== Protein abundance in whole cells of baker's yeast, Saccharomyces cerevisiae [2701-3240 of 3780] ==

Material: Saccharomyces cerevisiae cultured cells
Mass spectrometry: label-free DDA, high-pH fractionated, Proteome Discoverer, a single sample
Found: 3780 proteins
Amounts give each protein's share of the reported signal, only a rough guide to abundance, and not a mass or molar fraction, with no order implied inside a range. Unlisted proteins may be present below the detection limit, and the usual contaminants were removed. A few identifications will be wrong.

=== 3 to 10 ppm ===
AST2; ATG18; BIM1; BRL1; BRN1; BUD32; CDC24; CPR2; CTS1; DOS2; DUS4; FAL1; FOB1; GCR2; GIP4.
GPB1; GPH1; HAL5; HIR2; IGO2; ITC1; LCB5; MAK10; MLC2; MNR2; MOB2; MRPL7; NPR2; NST1; PEX13.
PLB1; RAX2; RRP36; SDC1; SEN2; SMF1; SPC24; TIP41; TOF1; TRS85; TUB4; VTA1; YDR131C; YGR111W.

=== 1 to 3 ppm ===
ADH4; AFG1; AGX1; AIM18; AIM39; AIM7; AIR2; ALG11; ALG14; ALG6; ALG8; ALT2; ALY1; ALY2; AOS1; APT2; ARH1; ARL3; ARP6; ART5; ASK1; ASK10; AST1; ATF2; ATG1; ATG3; ATG7; ATP10; ATP25; ATR1.
AVT3; AVT4; BAS1; BCD1; BCS1; BDS1; BET1; BET2; BIG1; BMT6; BOS1; BRE2; BRR1; BUB3; BUD13; BUD14; BUD17; BUD2; BUD4; BUD7; CAF120; CAK1; CAT2; CBP4; CDC34; CHK1; CHS2; CLF1; CMC1; CMC2.
CMK1; COG5; COG8; COQ11; COQ2; COQ6; COQ9; COX11; COX16; COX23; CPD1; CPR8; CSG2; CSN12; CST6; CTF18; CTF8; CTI6; CTO1; CUL3; CWC22; CYK3; DAD3; DAL3; DAS2; DCD1; DCG1; DCR2; DEP1; DFR1.
DPB2; DUG3; DYN1; ECM19; ECM38; EFM2; EKI1; EMA19; ENV9; EOS1; ERV2; ESC1; FAD1; FAP1; FAU1; FLC1; FLC3; FMN1; FMP25; FMP30; FMP40; FOX2; FPK1; FRQ1; FUN26; FYV6; GCG1; GCN2; GPI10; GPI13.
GPI14; GPM3; GPN3; GRR1; GSY2; GTR2; GTT3; GZF3; HAP1; HAP2; HDA3; HEM14; HER1; HIR3; HNT2; HOS2; HRD3; HRT1; HSH49; HSK3; HSP42; HST2; HUL5; IBA57; IDS2; IES1; IES5; IES6; IGO1; IMA1.
INA17; INM2; INO2; INP51; INP54; IRA2; IRC5; IRC6; ISA1; ITR1; JIP4; KAR3; KAR4; KIC1; KIN3; KIP3; KRE9; KSH1; KSP1; KTR7; LAC1; LAG2; LAM1; LDO45; LNP1; LOT6; LST4; LTO1; MAD2; MAF1.
MAK3; MBA1; MCH4; MDE1; MDM10; MDV1; MED1; MED11; MED8; MEF2; MEP1; MET30; MET4; MGR2; MIC12; MIC27; MIG1; MIL1; MIX14; MKS1; MLF3; MMS1; MMT2; MOB1; MOT3; MPE1; MPO1; MPP6; MRM1; MRP21.
MRPL31; MRX1; MRX3; MSB1; MSC2; MSH1; MSI1; MSL5; MSN1; MSN2; MSS4; MST1; MSW1; MSY1; MTF1; MUD1; MUK1; MXR2; NAM8; NAT5; NBP2; NCR1; NCS6; NDC80; NHA1; NHP10; NMD2; NPP1; NTH2; NUD1.
OAF1; OCA1; OCH1; OCT1; ODC1; ORC4; ORC6; Pro-Epidermal growth factor (EGF) (Chain 971-1023) (P01133ups); BH3-interacting domain death agonist (Chain 1-195) (P55957ups); PAH1; PAR32; PBN1; PCL6; PCL7; PEF1; PEP12; PET100; PET112; PET127; PET54; PEX31; PEX5; PEX6; PGC1; PGD1; PHO2; PHO23; PHO4; PHO87; PIN2.
PIP2; PMT7; PNG1; POF1; PRK1; PRM15; PRP11; PRP21; PRP28; PRP39; PRP4; PRP45; PRP6; PRR1; PSF2; PSR1; PSR2; PST1; PSY2; PSY4; PTP1; PTR3; PUS9; RAD50; RAD53; RAF1; RAM1; RAX1; RBS1; RCN1.
RCR1; RCY1; RFM1; RFT1; RHO4; RIF1; RIO1; RKM3; RLF2; RMD1; RMD8; RME1; RNH201; ROM2; RQT4; RRP7; RRT14; RSC30; RTG1; RTG3; RTR1; SAC7; SAD1; SAK1; SAM37; SBE22; SCW11; SEC39; SEN34; SET1.
SFK1; SFP1; SGF29; SGF73; SHE2; SHY1; SIP1; SIR2; SIR3; SIW14; SKG1; SKN1; SLH1; SLM2; SMC4; SNC1; SND1; SNF12; SNF5; SNF6; SNT1; SNU23; SNU56; SNU66; SNU71; SNX41; SNZ3; SOG2; SOK2; SOL4.
SPC1; SPC19; SPC25; SPC34; SPC42; SPC97; SPP1; SPP41; SPT3; SPT4; SQS1; SRB7; SRO7; SRS2; SSL1; SSL2; SSY5; STB3; STE4; STE50; STE6; STP22; STU1; SUN4; SWA2; SWC4; SWI1; SWP82; SWR1; SYF1.
TAE1; TAF11; TAF3; TAF8; TAH11; TAP42; TAZ1; TEL2; TES1; TFB1; TFB6; TGL3; TGL4; THG1; THI6; THP3; TIP20; TMN3; TOD6; TOR2; TPO5; TPT1; TRE1; TRM13; TRM7; TRS23; TRS33; TSC3; UBP13; UBX3.
UFO1; UME6; UPF3; URA10; URK1; UTP30; UTR1; VAC7; VAM6; VID30; VMR1; VPH2; VPS15; VPS16; VPS25; VPS28; VPS33; VPS36; VPS41; VPS45; VPS51; VPS52; VPS54; VPS60; VPS75; VPS9; VTS1; WHI4; YAK1; YAP3.
YAT1; YBR062C; YBR085C-A; YBR255C-A; YCL012C; YCS4; YDR115W; YDR381C-A; YDR444W; YEH2; YER034W; YER152C; YFR045W; YGL114W; YGL140C; YGL185C; YGR283C; YHC1; YHR202W; YIH1; YIL002W-A; YJL049W; YJR015W; YJR124C; YJU2; YKL063C; YLR118C; YLR345W; YLR361C-A; YML096W.
YND1; YNL193W; YNL320W; YNR048W; YOL107W; YPQ2; YPR011C; YPR063C; YPT10; YSC83; YSP2; YUH1; ZDS1; ZDS2; ZIM17; ZRT3.